Prefoldin subunit 2 (PFDN2) in Homo sapiens (entries 1 to 265 of 1060)

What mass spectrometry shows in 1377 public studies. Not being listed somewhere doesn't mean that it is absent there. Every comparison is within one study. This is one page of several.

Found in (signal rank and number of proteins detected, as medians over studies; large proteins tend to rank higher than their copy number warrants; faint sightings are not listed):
VL-17A cells  no. 250 of 6100 (1 study)
iPSC-derived dopaminergic neurons  no. 350 of 8800 (1 study)
OPM-2 cells  no. 340 of 8100 (1 study)
ES-2 cells  no. 300 of 4800 (1 study)
Flp-In 293 cells  no. 380 of 7700 (1 study)
QBI-293 cells  no. 380 of 7000 (1 study)
JHOC-5 cells  no. 380 of 6900 (2 studies, 180 to 580)
NIH:OVCAR-3 cells  no. 330 of 4900 (1 study)
H1299 cells  no. 400 of 7300 (3 studies, 360 to 410)
SK-MEL-147 cells  no. 440 of 8000 (1 study)
NT2 cells  no. 390 of 6100 (2 studies, 300 to 490)
SK-N-BE(2)-C cells  no. 350 of 4700 (1 study)
HEK293 Flp-In cells  no. 470 of 8400 (1 study)
BLM cells  no. 450 of 7700 (1 study)
IMR-32 cells  no. 290 of 3200 (1 study)
PANC-1 and stellate cell co-culture  no. 260 of 2200 (1 study)
prostate cancer cells  no. 460 of 7100 (3 studies, 230 to 2900)
LPS141 cells  no. 450 of 6600 (1 study)
SU-DIPGXIII cells  no. 290 of 2600 (1 study)
NCI-H23 cells  no. 420 of 5400 (2 studies, 380 to 450)
HGEK-16 gingival keratinocytes (Homo sapiens with Aggregatibacter aphrophilus)  no. 330 of 3300 (1 study)
NCI-H1975 cells  no. 510 of 7900 (1 study)
lymphoma cell lines  no. 550 of 9100 (1 study)
LM3 cells  no. 420 of 5300 (1 study)
IGROV1 cells  no. 420 of 5200 (1 study)
MDA-MB-436 cells  no. 240 of 1600 (1 study)
LP-1 cells  no. 530 of 8100 (1 study)
HGEK-16 gingival keratinocytes (Homo sapiens with Aggregatibacter actinomycetemcomitans)  no. 340 of 3300 (1 study)
COR-L24 cells  no. 560 of 8500 (1 study)
iPSC-derived midbrain dopaminergic neurons  no. 500 of 6800 (2 studies, 450 to 560)
OVSAHO cells  no. 440 of 5000 (1 study)
OV81.2 cells  no. 540 of 7200 (1 study)
A2780 cells  no. 500 of 6100 (4 studies, 230 to 770)
NLF cells  no. 380 of 3600 (1 study)
HGEK-16 gingival keratinocytes (Homo sapiens with Aggregatibacter aphrophilus with Aggregatibacter actinomycetemcomitans)  no. 370 of 3300 (1 study)
SEM cells  no. 600 of 8100 (1 study)
22Rv1 cells  no. 480 of 5100 (9 studies, middle half 400 to 1000)
MD55A3 cells  no. 590 of 7700 (1 study)
SK-N-BE(2) cells  no. 550 of 6600 (2 studies, 160 to 940)
NBL-S cells  no. 430 of 3900 (1 study)
OVCAR-3 cells  no. 590 of 7300 (3 studies, 420 to 2000)
iPSC-derived midbrain progenitor cells  no. 560 of 6700 (1 study)
IMR-90 cells  no. 600 of 7500 (1 study)
H441 cells  no. 610 of 7600 (3 studies, 430 to 1400)
motor cortex  no. 390 of 3000 (1 study)
medulloblastoma tumor  no. 650 of 8300 (1 study)
HT-29 cells  no. 610 of 7100 (6 studies, 540 to 2300)
Kasumi-1 cells  no. 480 of 4500 (3 studies, 430 to 1300)
NCI-H2030 cells  no. 540 of 5600 (2 studies, 470 to 620)
pancreatic cancer cells  no. 580 of 6300 (3 studies, 540 to 2700)
HMEC-1 cells  no. 430 of 3300 (1 study)
SeAx cells  no. 440 of 3500 (1 study)
H460 cells  no. 520 of 4800 (2 studies, 430 to 600)
T-REx-293 cells  no. 630 of 7100 (2 studies, 520 to 750)
BE(2)-C cells  no. 560 of 5400 (2 studies, 550 to 570)
Huh7 xenograft tumor (Homo sapiens with Mus musculus)  no. 510 of 4400 (1 study)
SK-MEL-2 cells  no. 620 of 6600 (1 study)
KURAMOCHI cells  no. 550 of 5100 (1 study)
HGEK-16 gingival keratinocytes  no. 430 of 3100 (1 study)
AMO-1 cells  no. 490 of 3900 (2 studies, 270 to 700)
MOLM-13 cells  no. 600 of 5800 (3 studies, 260 to 1400)
NCI-H929 cells  no. 720 of 8500 (1 study)
intrahepatic cholangiocarcinoma cell lines  no. 400 of 2700 (1 study)
BeWo b30 cells  no. 500 of 4000 (1 study)
HUVEC-CS cells  no. 610 of 5900 (1 study)
telencephalic organoids  no. 610 of 5900 (1 study)
MDA-MB-415 cells  no. 510 of 4000 (1 study)
LX-2 cells  no. 690 of 7300 (2 studies, 570 to 800)
leukemic stem/progenitor cells  no. 720 of 7800 (1 study)
KMS-34 cells  no. 560 of 4700 (1 study)
TT cells  no. 740 of 8100 (1 study)
double-positive cells  no. 630 of 5800 (1 study)
SH-SY5Y cells  no. 700 of 7100 (15 studies, middle half 470 to 820)
HEL cells  no. 620 of 5500 (1 study)
NB1 cells  no. 760 of 8300 (2 studies, 300 to 1200)
neurons  no. 640 of 5800 (1 study)
Jurkat cells  no. 650 of 5900 (18 studies, middle half 440 to 860)
neural progenitor cells  no. 640 of 5700 (5 studies, 520 to 870)
OCI cells  no. 450 of 2900 (1 study)
GSC456 glioblastoma stem cells  no. 720 of 7000 (1 study)
Panc-1 cells  no. 640 of 5600 (8 studies, middle half 390 to 720)
1321N1 cells  no. 900 of 11000 (1 study)
trophectoderm-like cells  no. 810 of 8600 (1 study)
DAOY cells  no. 680 of 5900 (2 studies, 620 to 740)
HCC1937 cells  no. 560 of 4100 (1 study)
mobilized peripheral blood CD34+ cells  no. 810 of 8300 (1 study)
PSN1 cells  no. 840 of 8900 (1 study)
HD-MB03 cells  no. 590 of 4300 (2 studies, 480 to 690)
stem cell-derived islets  no. 620 of 4700 (1 study)
A375 cells  no. 680 of 5800 (15 studies, middle half 480 to 1000)
mammary xenograft tumor (Homo sapiens with Mus musculus)  no. 810 of 8100 (1 study)
BEAS-2B cells  no. 650 of 5100 (2 studies, 450 to 850)
A375R cells  no. 680 of 5600 (1 study)
HEK293T cells  no. 650 of 5100 (48 studies, middle half 450 to 1000)
melanoma tumor  no. 480 of 2700 (1 study)
MV4-11 cells  no. 730 of 6300 (6 studies, 370 to 1500)
SUM159PT cells  no. 690 of 5600 (6 studies, 400 to 1300)
MAST109 cells  no. 860 of 8700 (1 study)
CaOV3 cells  no. 660 of 5000 (1 study)
hTERT RPE-1 cells  no. 780 of 7100 (3 studies, 650 to 1400)
SNU-C5 cells (Homo sapiens with Escherichia coli)  no. 890 of 9100 (1 study)
T24 cells  no. 620 of 4400 (4 studies, 110 to 1400)
RD cells  no. 830 of 7700 (2 studies, 520 to 1100)
OVCAR-8 cells  no. 740 of 6000 (3 studies, 460 to 1400)
293T cells (Homo sapiens with Severe acute respiratory syndrome coronavirus 2)  no. 820 of 7600 (1 study)
articular chondrocytes  no. 800 of 7200 (1 study)
NCI-H660 cells  no. 920 of 9500 (1 study)
MFM223 and MDA-MB-231 cells  no. 790 of 6900 (1 study)
Merkel cell carcinoma xenograft tumor (Homo sapiens with Mus musculus)  no. 980 of 11000 (1 study)
Expi293F cells  no. 560 of 3400 (1 study)
mesenchymal stem cells  no. 760 of 6300 (3 studies, 730 to 980)
iPSC-derived astrocytes (Homo sapiens with JC polyomavirus)  no. 840 of 7600 (1 study)
SK-BR-3 cells  no. 720 of 5600 (3 studies, 280 to 1300)
Mast97 cells  no. 900 of 8700 (1 study)
U1 cells (Homo sapiens with Human immunodeficiency virus 1)  no. 780 of 6400 (1 study)
neural stem cells  no. 890 of 8400 (2 studies, 650 to 1100)
EA.hy926 cells  no. 860 of 7900 (2 studies, 830 to 900)
EBC-1 cells  no. 690 of 5000 (2 studies, 630 to 750)
SNU-C5 cells  no. 880 of 8000 (1 study)
AC16 cells  no. 790 of 6500 (2 studies, 740 to 850)
KM12SM cells  no. 810 of 6700 (1 study)
RPMI-8226 cells  no. 690 of 4900 (3 studies, 570 to 770)
KCNR cells  no. 930 of 8700 (1 study)
MO3.13 cells  no. 440 of 2000 (3 studies, 280 to 1300)
PC-3 cells  no. 760 of 5800 (10 studies, middle half 620 to 940)
gingival fibroblasts (Homo sapiens with Human alphaherpesvirus 1)  no. 720 of 5200 (1 study)
medulloblastoma  no. 890 of 7700 (2 studies, 630 to 1100)
hepatic progenitor cells  no. 590 of 3400 (1 study)
HEK293 cells  no. 760 of 5500 (52 studies, middle half 610 to 1100)
SK-OV-3 cells  no. 600 of 3400 (6 studies, 120 to 880)
MEG-01 cells  no. 880 of 7300 (2 studies, 480 to 1300)
MM.1S cells  no. 780 of 5600 (8 studies, middle half 570 to 870)
umbilical vein endothelial cells  no. 760 of 5400 (5 studies, 660 to 1000)
Calu-3 cells (Homo sapiens with Severe acute respiratory syndrome coronavirus 2)  no. 890 of 7400 (4 studies, 660 to 2400)
THP-1 cells  no. 720 of 4800 (17 studies, middle half 500 to 1100)
Huh7 cells  no. 860 of 6900 (13 studies, middle half 700 to 1600)
A1847 cells  no. 690 of 4400 (1 study)
cholangiocytes  no. 900 of 7500 (1 study)
vertebra  no. 790 of 5700 (1 study)
SCaBER cells  no. 770 of 5400 (1 study)
AGS cells  no. 760 of 5300 (3 studies, 720 to 1500)
Calu-3 cells  no. 910 of 7400 (2 studies, 590 to 1200)
LNCaP AI cells  no. 870 of 6700 (1 study)
HK-2 cells (Homo sapiens with Severe acute respiratory syndrome coronavirus 2)  no. 700 of 4300 (1 study)
A431 cells  no. 830 of 6200 (4 studies, 670 to 2100)
MDA-MB-231-LM2 cells  no. 800 of 5600 (1 study)
HK-2 cells  no. 730 of 4600 (2 studies, 720 to 730)
neural stem cell spheroids  no. 550 of 2600 (1 study)
SQ20B cells  no. 610 of 3200 (1 study)
SW480 cells  no. 870 of 6500 (9 studies, middle half 690 to 990)
colon cancer cells  no. 840 of 6100 (1 study)
PL-21 cells  no. 820 of 5700 (1 study)
Ewing sarcoma cells  no. 920 of 7300 (1 study)
luminal progenitor cells  no. 830 of 5800 (1 study)
Flp-In T-REx 293 cells  no. 990 of 8300 (1 study)
SUP-T1 cells  no. 560 of 2700 (2 studies, 330 to 800)
SKM-1 cells  no. 840 of 6000 (1 study)
lung adenocarcinoma cells  no. 920 of 7100 (2 studies, 470 to 1400)
RMG-1 cells  no. 550 of 2500 (1 study)
skin organoid epidermis  no. 920 of 7100 (1 study)
HAP1 cells  no. 920 of 7000 (12 studies, middle half 550 to 1300)
H9 embryonic stem cells  no. 750 of 4600 (1 study)
OCI-AML2 cells  no. 810 of 5200 (2 studies, 510 to 1100)
cortical neurons  no. 520 of 2200 (1 study)
H1975 cells  no. 610 of 3000 (1 study)
U-87 MG cells  no. 960 of 7400 (3 studies, 310 to 1300)
cultured breast cell line  no. 940 of 6900 (1 study)
germinal vesicle oocytes  no. 880 of 6000 (1 study)
embryoid bodies  no. 960 of 7200 (1 study)
HL-60 cells  no. 770 of 4600 (6 studies, 260 to 2100)
brain endothelial cells  no. 1100 of 8500 (1 study)
WM239A cells  no. 980 of 7200 (1 study)
medulla oblongata  no. 630 of 2900 (1 study)
medial ganglionic eminence  no. 320 of 760 (1 study)
lateral ganglionic eminence  no. 330 of 770 (1 study)
skull  no. 760 of 4200 (2 studies, 440 to 1100)
coronary artery endothelial cells  no. 740 of 3900 (4 studies, 460 to 1300)
MelJuSo cells  no. 840 of 5000 (2 studies, 720 to 960)
NALM-6 cells  no. 1100 of 8100 (1 study)
SK-N-SH cells (Homo sapiens with Severe acute respiratory syndrome coronavirus 2)  no. 800 of 4600 (1 study)
U2OS cells  no. 950 of 6400 (15 studies, middle half 620 to 1100)
H1688 cells  no. 550 of 2200 (1 study)
LM2 cells  no. 1000 of 7400 (1 study)
iPSC-derived neuronal cells  no. 1000 of 7600 (1 study)
dermal microvascular endothelial cells  no. 980 of 6700 (2 studies, 430 to 1500)
CD34+ hematopoietic stem/progenitor cells  no. 1000 of 7000 (1 study)
brainstem organoids  no. 660 of 3000 (1 study)
bone marrow reticulocytes  no. 500 of 1700 (1 study)
TIG-3 cells  no. 990 of 6700 (1 study)
SKOV3-IP1 cells  no. 970 of 6300 (1 study)
SaOS-2 cells  no. 900 of 5400 (2 studies, 690 to 1100)
endothelial colony forming cells  no. 1100 of 8300 (1 study)
LS1034 cells  no. 1100 of 7900 (1 study)
Huh-7 Lunet cells  no. 640 of 2700 (1 study)
THP-1 cells (Homo sapiens with Mycobacterium marinum)  no. 680 of 3100 (1 study)
prostate cancer organoids  no. 1000 of 7100 (1 study)
HCT-15 cells  no. 940 of 5900 (2 studies, 140 to 1700)
MM6 cells  no. 950 of 5900 (1 study)
cancer cell lines  no. 1000 of 6900 (2 studies, 770 to 1300)
293T cells  no. 910 of 5400 (2 studies, 800 to 1000)
lung endothelial cells  no. 1100 of 8500 (1 study)
differentiated SH-SY5Y cells  no. 450 of 1300 (1 study)
endometrium  no. 780 of 4000 (1 study)
kidney endothelial cells  no. 1200 of 8500 (1 study)
C-33 A cells  no. 460 of 1400 (1 study)
cardiac endothelial cells  no. 1100 of 8400 (1 study)
glioblastoma cells  no. 1000 of 6400 (5 studies, 710 to 2300)
HUVEC  no. 1000 of 6300 (6 studies, 520 to 3200)
UT-7 cells  no. 960 of 5900 (1 study)
PL45 cells  no. 630 of 2500 (1 study)
T-ALL cells  no. 870 of 4800 (2 studies, 330 to 1400)
Huh7 cells (Homo sapiens with Severe acute respiratory syndrome coronavirus 2)  no. 970 of 5900 (2 studies, 910 to 1000)
liver endothelial cells  no. 1200 of 8400 (1 study)
HCT116 cells  no. 910 of 5100 (34 studies, middle half 680 to 1100)
DU145 cells  no. 1000 of 6200 (2 studies, 700 to 1300)
brain organoids (Homo sapiens with Oropouche virus)  no. 920 of 5200 (1 study)
aortic endothelial cells  no. 1000 of 6100 (2 studies, 950 to 1100)
SET-2 cells  no. 990 of 5900 (1 study)
reticulocytes  no. 440 of 1200 (1 study)
imBMEP-A cells  no. 770 of 3500 (1 study)
K562 cells  no. 1000 of 5900 (23 studies, middle half 570 to 1300)
BJ-5ta cells  no. 1100 of 6400 (1 study)
U937 cells  no. 960 of 5400 (6 studies, 580 to 1200)
MCF-7 cells  no. 900 of 4600 (30 studies, middle half 720 to 1300)
HMy2.C1R cells  no. 1200 of 7700 (1 study)
teratoma  no. 780 of 3400 (1 study)
iPSC-derived neural cells  no. 1200 of 8300 (1 study)
neuroblastoma cells  no. 530 of 1600 (3 studies, 440 to 760)
striatum  no. 390 of 840 (1 study)
frontal lobe  no. 730 of 3000 (1 study)
MDA-MB-231 cells  no. 860 of 4100 (38 studies, middle half 700 to 1200)
C1R cells  no. 640 of 2200 (1 study)
patient-derived glioblastoma cells  no. 870 of 4100 (1 study)
hepatocyte-like cells  no. 780 of 3300 (1 study)
MNT-1 cells  no. 1000 of 5800 (2 studies, 650 to 1400)
Mono-Mac-6 cells  no. 1100 of 6000 (1 study)
oral squamous cell carcinoma  no. 930 of 4600 (1 study)
RC-K8 cells  no. 1200 of 7800 (1 study)
WaGa cells (Homo sapiens with Merkel cell polyomavirus)  no. 890 of 4200 (1 study)
SNU-475 cells  no. 440 of 1000 (1 study)
RPTEC/TERT1 cells  no. 790 of 3300 (2 studies, 720 to 860)
HaCaT cells  no. 690 of 2500 (9 studies, middle half 630 to 1200)
AC16 cells (Homo sapiens with Severe acute respiratory syndrome coronavirus 2)  no. 910 of 4400 (1 study)
temporal lobe  no. 850 of 3800 (1 study)
ChiPS4 cells  no. 860 of 3900 (1 study)
osteosarcoma cells  no. 1200 of 7100 (1 study)
stratum corneum  no. 820 of 3500 (1 study)
olfactory neuroepithelial cells  no. 750 of 2900 (1 study)
triple-negative breast cancer cells  no. 660 of 2300 (1 study)
1BR3-hTERT cells  no. 1200 of 7400 (1 study)
HPDE cells  no. 700 of 2500 (1 study)
SW620 cells  no. 990 of 5000 (6 studies, 670 to 1700)
PLB-985 cells  no. 1100 of 5900 (1 study)
iPSC-derived cardiomyocyte differentiation culture  no. 920 of 4400 (1 study)
KGN cells  no. 900 of 4100 (3 studies, 810 to 1700)
RKO cells  no. 1000 of 5600 (8 studies, middle half 920 to 1100)
HFFF-TERT fibroblasts (Homo sapiens with human cytomegalovirus)  no. 1100 of 5800 (1 study)
SK-N-BE(2) cells (Homo sapiens with Human alphaherpesvirus 3)  no. 1100 of 5600 (1 study)
NT2-D1 cells  no. 980 of 4800 (1 study)
AsPC-1 cells  no. 900 of 4000 (3 studies, 870 to 1700)
PeTa cells  no. 860 of 3700 (1 study)
H4 cells  no. 1000 of 5100 (1 study)
OCI-AML5 cells  no. 1100 of 5900 (1 study)
subplate  no. 410 of 830 (1 study)
outer foreskin  no. 350 of 600 (1 study)